**Protein content of mouse Neuro2A neuroblastoma cells after brief ATP stimulation [1-289 of 6945]**

Neuro2A is a mouse neuroblastoma cell line of neural crest origin that is widely used as a model of neuronal cells. Here the cells were kept without serum and exposed to 1 mM extracellular ATP for 30 minutes, which acts on purinergic receptors and stimulates the shedding of extracellular vesicles. The cells were then harvested as the parental reference for a study of whether vesicles released by neurons carry the endocannabinoid 2-arachidonoylglycerol.

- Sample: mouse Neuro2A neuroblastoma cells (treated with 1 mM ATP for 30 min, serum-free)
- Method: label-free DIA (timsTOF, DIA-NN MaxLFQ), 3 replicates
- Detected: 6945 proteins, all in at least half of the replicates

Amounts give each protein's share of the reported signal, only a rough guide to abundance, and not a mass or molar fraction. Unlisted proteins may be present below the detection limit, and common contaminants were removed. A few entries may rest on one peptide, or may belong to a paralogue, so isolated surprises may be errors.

- Histone H4 (H4c1)  0.88%
- Glyceraldehyde-3-phosphate dehydrogenase (Gapdh)  0.78%
- Heat shock cognate 71 kDa protein (Hspa8)  0.77%
- Heat shock protein HSP 90-beta (Hsp90ab1)  0.75%
- Elongation factor 1-alpha 1 (Eef1a1)  0.73%
- Histone H1.4 (H1-4)  0.66%
- Peptidyl-prolyl cis-trans isomerase A (Ppia)  0.6%
- Histone H1.5 (H1-5)  0.54%
- Malate dehydrogenase, mitochondrial (Mdh2)  0.52%
- Tubulin beta-5 chain (Tubb5)  0.51%
- ATP synthase F(1) complex catalytic subunit beta, mitochondrial (Atp5f1b)  0.5%
- Nucleophosmin (Npm1)  0.48%
- Aspartate aminotransferase, mitochondrial (Got2)  0.44%
- Alpha-enolase (Eno1)  0.41%
- Small ribosomal subunit protein uS2 (Rpsa)  0.4%
- ADP/ATP translocase 1 (Slc25a4)  0.39%
- ATP synthase F(1) complex subunit alpha, mitochondrial (Atp5f1a)  0.39%
- 14-3-3 protein zeta/delta (Ywhaz)  0.39%
- Vimentin (Vim)  0.38%
- Elongation factor 2 (Eef2)  0.38%
- Heterogeneous nuclear ribonucleoprotein A/B (Hnrnpab)  0.37%
- Ubiquitin carboxyl-terminal hydrolase isozyme L1 (Uchl1)  0.36%
- Pyruvate kinase PKM (Pkm)  0.36%
- Iap  0.36%
- L-lactate dehydrogenase A chain (Ldha)  0.33%
- Small ribosomal subunit protein eS1 (Rps3a)  0.33%
- Phosphoglycerate mutase 1 (Pgam1)  0.32%
- Triosephosphate isomerase (Tpi1)  0.31%
- Cytosolic acyl coenzyme A thioester hydrolase (Acot7)  0.3%
- Heterogeneous nuclear ribonucleoprotein K (Hnrnpk)  0.3%
- ATP synthase F(0) complex subunit g, mitochondrial (Atp5mg)  0.29%
- Large ribosomal subunit protein eL22 (Rpl22)  0.29%
- Elongation factor 1-gamma (Eef1g)  0.29%
- Protein disulfide-isomerase A3 (Pdia3)  0.29%
- Small ribosomal subunit protein eS7 (Rps7)  0.28%
- Large ribosomal subunit protein uL15 (Rpl27a)  0.28%
- Heterogeneous nuclear ribonucleoprotein U (Hnrnpu)  0.28%
- 10 kDa heat shock protein, mitochondrial (Hspe1)  0.28%
- Heterogeneous nuclear ribonucleoproteins A2/B1 (Hnrnpa2b1)  0.27%
- Transgelin-2 (Tagln2)  0.26%
- Small ribosomal subunit protein eS12 (Rps12)  0.26%
- Heterogeneous nuclear ribonucleoprotein A1 (Hnrnpa1)  0.26%
- Small ribosomal subunit protein uS3 (Rps3)  0.25%
- Asparagine synthetase [glutamine-hydrolyzing] (Asns)  0.25%
- High mobility group protein B2 (Hmgb2)  0.25%
- Large ribosomal subunit protein uL23 (Rpl23a)  0.25%
- Solute carrier family 25 member 3 (Slc25a3)  0.25%
- Fructose-bisphosphate aldolase A (Aldoa)  0.25%
- Nuclear migration protein nudC (Nudc)  0.24%
- Small ribosomal subunit protein uS15 (Rps13)  0.24%
- Large ribosomal subunit protein uL18 (Rpl5)  0.24%
- Small ribosomal subunit protein uS10 (Rps20)  0.24%
- Small ribosomal subunit protein eS4 (Rps4x)  0.23%
- ADP/ATP translocase 2 (Slc25a5)  0.23%
- Adenine phosphoribosyltransferase (Aprt)  0.23%
- Galectin-1 (Lgals1)  0.23%
- Peripherin (Prph)  0.23%
- Heat shock protein HSP 90-alpha (Hsp90aa1)  0.23%
- Polyadenylate-binding protein 1 (Pabpc1)  0.23%
- Endoplasmic reticulum chaperone BiP (Hspa5)  0.22%
- Small ribosomal subunit protein uS11 (Rps14)  0.22%
- Small ribosomal subunit protein uS9 (Rps16)  0.22%
- Small ribosomal subunit protein eS28 (Rps28)  0.22%
- Stress-70 protein, mitochondrial (Hspa9)  0.22%
- ATP-citrate synthase (Acly)  0.22%
- Nucleolin (Ncl)  0.22%
- Stress-induced-phosphoprotein 1 (Stip1)  0.22%
- Importin subunit alpha-1 (Kpna2)  0.21%
- Citrate synthase, mitochondrial (Cs)  0.21%
- 60 kDa heat shock protein, mitochondrial (Hspd1)  0.21%
- T-complex protein 1 subunit zeta (Cct6a)  0.21%
- Malate dehydrogenase, cytoplasmic (Mdh1)  0.21%
- T-complex protein 1 subunit theta (Cct8)  0.21%
- Protein RCC2 (Rcc2)  0.2%
- Peroxiredoxin-6 (Prdx6)  0.2%
- rRNA 2'-O-methyltransferase fibrillarin (Fbl)  0.2%
- Peroxiredoxin-1 (Prdx1)  0.2%
- Rho GDP-dissociation inhibitor 1 (Arhgdia)  0.2%
- Superoxide dismutase [Cu-Zn] (Sod1)  0.2%
- Small nuclear ribonucleoprotein E (Snrpe)  0.2%
- Cytoskeleton-associated protein 4 (Ckap4)  0.19%
- Small ribosomal subunit protein uS4 (Rps9)  0.19%
- Profilin-1 (Pfn1)  0.19%
- Clathrin heavy chain 1 (Cltc)  0.19%
- Aconitate hydratase, mitochondrial (Aco2)  0.18%
- Cytochrome c oxidase subunit 2 (Mtco2)  0.18%
- T-complex protein 1 subunit eta (Cct7)  0.18%
- Small ribosomal subunit protein uS17 (Rps11)  0.18%
- Large ribosomal subunit protein eL14 (Rpl14)  0.18%
- Phosphatidylethanolamine-binding protein 1 (Pebp1)  0.18%
- Large ribosomal subunit protein uL11 (Rpl12)  0.18%
- GTP-binding nuclear protein Ran (Ran)  0.18%
- Non-selective voltage-gated ion channel VDAC3 (Vdac3)  0.18%
- Spermidine synthase (Srm)  0.17%
- Serine hydroxymethyltransferase, mitochondrial (Shmt2)  0.17%
- ATP synthase F(0) complex subunit f, mitochondrial (Atp5mf)  0.17%
- Prohibitin-2 (Phb2)  0.17%
- Small ribosomal subunit protein uS13 (Rps18)  0.17%
- Large ribosomal subunit protein eL28 (Rpl28)  0.17%
- Endoplasmin (Hsp90b1)  0.17%
- Glucose-6-phosphate isomerase (Gpi)  0.17%
- Dihydrolipoyllysine-residue acetyltransferase component of pyruvate dehydrogenase complex, mitochondrial (Dlat)  0.17%
- 14-3-3 protein epsilon (Ywhae)  0.17%
- T-complex protein 1 subunit gamma (Cct3)  0.17%
- Large ribosomal subunit protein uL22 (Rpl17)  0.17%
- Heterogeneous nuclear ribonucleoprotein Q (Syncrip)  0.17%
- Leucine-rich repeat-containing protein 59 (Lrrc59)  0.16%
- T-complex protein 1 subunit beta (Cct2)  0.16%
- Large ribosomal subunit protein uL4 (Rpl4)  0.16%
- Myb-binding protein 1A (Mybbp1a)  0.16%
- Large ribosomal subunit protein eL27 (Rpl27)  0.16%
- Parkinson disease protein 7 homolog (Park7)  0.16%
- Calreticulin (Calr)  0.16%
- T-complex protein 1 subunit alpha (Tcp1)  0.15%
- Nucleolar RNA helicase 2 (Ddx21)  0.15%
- Large ribosomal subunit protein uL3 (Rpl3)  0.15%
- High mobility group protein B1 (Hmgb1)  0.15%
- Protein disulfide-isomerase (P4hb)  0.15%
- Peroxiredoxin-2 (Prdx2)  0.15%
- Serine/arginine-rich splicing factor 1 (Srsf1)  0.15%
- Small ribosomal subunit protein RACK1 (Rack1)  0.15%
- Heterogeneous nuclear ribonucleoprotein A3 (Hnrnpa3)  0.15%
- Heat shock protein 105 kDa (Hsph1)  0.15%
- Translationally-controlled tumor protein (Tpt1)  0.15%
- Large ribosomal subunit protein eL13 (Rpl13)  0.14%
- Large ribosomal subunit protein uL1 (Rpl10a)  0.14%
- Large ribosomal subunit protein eL21 (Rpl21)  0.14%
- Heterogeneous nuclear ribonucleoprotein A0 (Hnrnpa0)  0.14%
- Protein disulfide-isomerase A6 (Pdia6)  0.14%
- DNA topoisomerase 2-alpha (Top2a)  0.14%
- Ubiquitin-like modifier-activating enzyme 1 (Uba1)  0.14%
- Microtubule-associated protein 1B (Map1b)  0.14%
- Large ribosomal subunit protein uL5 (Rpl11)  0.14%
- Rab GDP dissociation inhibitor beta (Gdi2)  0.14%
- Aldo-keto reductase family 1 member B1 (Akr1b1)  0.14%
- Non-selective voltage-gated ion channel VDAC2 (Vdac2)  0.14%
- Nucleosome assembly protein 1-like 1 (Nap1l1)  0.14%
- Small ribosomal subunit protein eS25 (Rps25)  0.14%
- Ubiquitin-conjugating enzyme E2 N (Ube2n)  0.14%
- Probable ATP-dependent RNA helicase DDX5 (Ddx5)  0.14%
- Elongation factor 1-alpha 2 (Eef1a2)  0.14%
- ELAV-like protein 1 (Elavl1)  0.13%
- Synaptic vesicle membrane protein VAT-1 homolog (Vat1)  0.13%
- Large ribosomal subunit protein eL32 (Rpl32)  0.13%
- Small ribosomal subunit protein eS10 (Rps10)  0.13%
- D-3-phosphoglycerate dehydrogenase (Phgdh)  0.13%
- Thioredoxin (Txn)  0.13%
- Large ribosomal subunit protein uL24 (Rpl26)  0.13%
- Small ribosomal subunit protein eS19 (Rps19)  0.13%
- Fatty acid synthase (Fasn)  0.13%
- T-complex protein 1 subunit epsilon (Cct5)  0.13%
- Peptidyl-prolyl cis-trans isomerase B (Ppib)  0.13%
- Proliferation-associated protein 2G4 (Pa2g4)  0.13%
- Small ribosomal subunit protein uS8 (Rps15a)  0.13%
- Large ribosomal subunit protein uL30 (Rpl7)  0.13%
- NADH-cytochrome b5 reductase 3 (Cyb5r3)  0.13%
- Poly(rC)-binding protein 1 (Pcbp1)  0.13%
- Large ribosomal subunit protein eL8 (Rpl7a)  0.13%
- Aspartyl aminopeptidase (Dnpep)  0.13%
- Transcription intermediary factor 1-beta (Trim28)  0.12%
- Ubiquitin-like FUBI-ribosomal protein eS30 fusion protein (Fau)  0.12%
- Large ribosomal subunit protein uL14 (Rpl23)  0.12%
- Adenosine 5'-monophosphoramidase HINT1 (Hint1)  0.12%
- Heterogeneous nuclear ribonucleoproteins C1/C2 (Hnrnpc)  0.12%
- Matrin-3 (Matr3)  0.12%
- Cytochrome c, somatic (Cycs)  0.12%
- Large ribosomal subunit protein eL6 (Rpl6)  0.12%
- Hsc70-interacting protein (St13)  0.12%
- Phb  0.12%
- Lysine--tRNA ligase (Kars1)  0.12%
- Endoplasmic reticulum resident protein 29 (Erp29)  0.12%
- Large ribosomal subunit protein eL31 (Rpl31)  0.12%
- Transitional endoplasmic reticulum ATPase (Vcp)  0.12%
- T-complex protein 1 subunit delta (Cct4)  0.12%
- ATP synthase F(1) complex subunit gamma, mitochondrial (Atp5f1c)  0.12%
- Serine/arginine-rich splicing factor 3 (Srsf3)  0.12%
- Splicing factor, proline- and glutamine-rich (Sfpq)  0.11%
- Small ribosomal subunit protein eS27 (Rps27)  0.11%
- Heterogeneous nuclear ribonucleoprotein M (Hnrnpm)  0.11%
- Non-selective voltage-gated ion channel VDAC1 (Vdac1)  0.11%
- Pre-mRNA-processing factor 19 (Prpf19)  0.11%
- Small ribosomal subunit protein eS8 (Rps8)  0.11%
- 26S proteasome regulatory subunit 6A (Psmc3)  0.11%
- Small ribosomal subunit protein eS24 (Rps24)  0.11%
- Hypoxia up-regulated protein 1 (Hyou1)  0.11%
- RNA-binding protein FUS (Fus)  0.11%
- Lupus La protein homolog (Ssb)  0.11%
- Small ribosomal subunit protein eS21 (Rps21)  0.11%
- Small ribosomal subunit protein eS6 (Rps6)  0.11%
- Cytochrome c oxidase subunit NDUFA4 (Ndufa4)  0.11%
- Serine/threonine-protein phosphatase 2A 65 kDa regulatory subunit A alpha isoform (Ppp2r1a)  0.11%
- Transketolase (Tkt)  0.11%
- Fascin (Fscn1)  0.11%
- Calnexin (Canx)  0.11%
- Prolyl endopeptidase (Prep)  0.11%
- Importin subunit beta-1 (Kpnb1)  0.11%
- Peptidyl-prolyl cis-trans isomerase FKBP1A (Fkbp1a)  0.11%
- SERPINE1 mRNA-binding protein 1 (Serbp1)  0.11%
- ATP synthase peripheral stalk subunit b, mitochondrial (Atp5pb)  0.11%
- Heterogeneous nuclear ribonucleoprotein D0 (Hnrnpd)  0.11%
- ATP-dependent RNA helicase A (Dhx9)  0.11%
- ATP synthase peripheral stalk subunit OSCP, mitochondrial (Atp5po)  0.1%
- Nucleoside diphosphate kinase A (Nme1)  0.1%
- Electron transfer flavoprotein subunit alpha, mitochondrial (Etfa)  0.1%
- Large ribosomal subunit protein uL10 (Rplp0)  0.1%
- Heterogeneous nuclear ribonucleoprotein F (Hnrnpf)  0.1%
- Dolichyl-diphosphooligosaccharide--protein glycosyltransferase subunit 1 (Rpn1)  0.1%
- Inorganic pyrophosphatase (Ppa1)  0.1%
- Tubulin beta-3 chain (Tubb3)  0.1%
- Large ribosomal subunit protein eL36 (Rpl36)  0.1%
- Phosphoserine aminotransferase (Psat1)  0.1%
- Acidic leucine-rich nuclear phosphoprotein 32 family member A (Anp32a)  0.1%
- Dihydropyrimidinase-related protein 3 (Dpysl3)  0.099%
- Heat shock 70 kDa protein 4 (Hspa4)  0.099%
- Glycine--tRNA ligase (Gars1)  0.098%
- Valine--tRNA ligase (Vars1)  0.098%
- Protein arginine N-methyltransferase 1 (Prmt1)  0.098%
- Phosphoglycerate kinase 1 (Pgk1)  0.098%
- Proteasome subunit alpha type-5 (Psma5)  0.097%
- Amino acid transporter heavy chain SLC3A2 (Slc3a2)  0.097%
- Polypyrimidine tract-binding protein 1 (Ptbp1)  0.096%
- 14-3-3 protein gamma (Ywhag)  0.096%
- Succinyl-CoA:3-ketoacid coenzyme A transferase 1, mitochondrial (Oxct1)  0.096%
- Eukaryotic translation initiation factor 3 subunit B (Eif3b)  0.096%
- Brain acid soluble protein 1 (Basp1)  0.095%
- Naca  0.094%
- Ran GTPase-activating protein 1 (Rangap1)  0.094%
- Peptidyl-prolyl cis-trans isomerase FKBP4 (Fkbp4)  0.094%
- Peroxiredoxin-4 (Prdx4)  0.093%
- 6-phosphogluconate dehydrogenase, decarboxylating (Pgd)  0.092%
- Dolichyl-diphosphooligosaccharide--protein glycosyltransferase 48 kDa subunit (Ddost)  0.091%
- Protein SET (Set)  0.09%
- Ras-related C3 botulinum toxin substrate 1 (Rac1)  0.09%
- Small ribosomal subunit protein uS5 (Rps2)  0.09%
- Glucose-6-phosphate 1-dehydrogenase X (G6pdx)  0.09%
- Nuclear autoantigenic sperm protein (Nasp)  0.09%
- Heterogeneous nuclear ribonucleoprotein L (Hnrnpl)  0.089%
- DnaJ homolog subfamily A member 1 (Dnaja1)  0.089%
- Cytoskeleton-associated protein 5 (Ckap5)  0.089%
- Nucleoside diphosphate kinase B (Nme2)  0.088%
- Superoxide dismutase [Mn], mitochondrial (Sod2)  0.087%
- SUMO-conjugating enzyme UBC9 (Ube2i)  0.087%
- Filamin-A (Flna)  0.087%
- Bifunctional purine biosynthesis protein ATIC (Atic)  0.087%
- Poly(rC)-binding protein 2 (Pcbp2)  0.086%
- Small nuclear ribonucleoprotein Sm D3 (Snrpd3)  0.085%
- Large ribosomal subunit protein eL19 (Rpl19)  0.085%
- Pyruvate dehydrogenase E1 component subunit alpha, somatic form, mitochondrial (Pdha1)  0.085%
- Thioredoxin-dependent peroxide reductase, mitochondrial (Prdx3)  0.085%
- Stathmin (Stmn1)  0.084%
- Non-POU domain-containing octamer-binding protein (Nono)  0.084%
- 14-3-3 protein eta (Ywhah)  0.084%
- Large ribosomal subunit protein uL2 (Rpl8)  0.084%
- Proteasome subunit alpha type-1 (Psma1)  0.082%
- S-adenosylmethionine synthase isoform type-2 (Mat2a)  0.081%
- Phosphoenolpyruvate carboxykinase [GTP], mitochondrial (Pck2)  0.081%
- Proteasome subunit alpha type-6 (Psma6)  0.081%
- Elongation factor 1-beta (Eef1b)  0.081%
- ATP-binding cassette sub-family F member 2 (Abcf2)  0.081%
- Large ribosomal subunit protein eL24 (Rpl24)  0.08%
- Serine--tRNA ligase, cytoplasmic (Sars1)  0.08%
- U1 small nuclear ribonucleoprotein 70 kDa (Snrnp70)  0.08%
- 14-3-3 protein theta (Ywhaq)  0.079%
- Small ribosomal subunit protein uS7 (Rps5)  0.078%
- Eukaryotic initiation factor 4A-I (Eif4a1)  0.078%
- Ran-specific GTPase-activating protein (Ranbp1)  0.078%
- Eukaryotic initiation factor 4A-III (Eif4a3)  0.078%
- Small ribosomal subunit protein uS12 (Rps23)  0.077%
- Large ribosomal subunit protein eL20 (Rpl18a)  0.077%
- Cullin-associated NEDD8-dissociated protein 1 (Cand1)  0.077%
- Annexin A6 (Anxa6)  0.076%
- Nucleolar protein 58 (Nop58)  0.076%
- C-1-tetrahydrofolate synthase, cytoplasmic (Mthfd1)  0.076%
- Histone-binding protein RBBP7 (Rbbp7)  0.076%
- Myosin-9 (Myh9)  0.076%
- Vesicle-associated membrane protein-associated protein A (Vapa)  0.075%
- Monofunctional C1-tetrahydrofolate synthase, mitochondrial (Mthfd1l)  0.075%
- Ras-related protein Rab-7a (Rab7a)  0.075%
- Tubulin beta-4B chain (Tubb4b)  0.075%
- Adenosylhomocysteinase (Ahcy)  0.074%
- Aspartate--tRNA ligase, cytoplasmic (Dars1)  0.074%
- Actin-related protein 2/3 complex subunit 4 (Arpc4)  0.074%
- Large ribosomal subunit protein eL15 (Rpl15)  0.074%
- PAT complex subunit CCDC47 (Ccdc47)  0.074%
- Staphylococcal nuclease domain-containing protein 1 (Snd1)  0.074%
- Proteasome subunit beta type-1 (Psmb1)  0.073%
- Rab1A  0.073%
- Elongation factor 1-delta (Eef1d)  0.073%
- Thioredoxin reductase 1, cytoplasmic (Txnrd1)  0.073%

The most abundant proteins are those expected of a whole proliferating cell: histones, glycolytic enzymes such as Gapdh, Eno1 and Pkm, chaperones including Hspa8 and Hsp90ab1, translation elongation factors, ribosomal proteins and mitochondrial ATP synthase subunits. The neuronal marker Uchl1 and the intermediate filament vimentin also rank high, in keeping with the neuroblastoma origin of the line.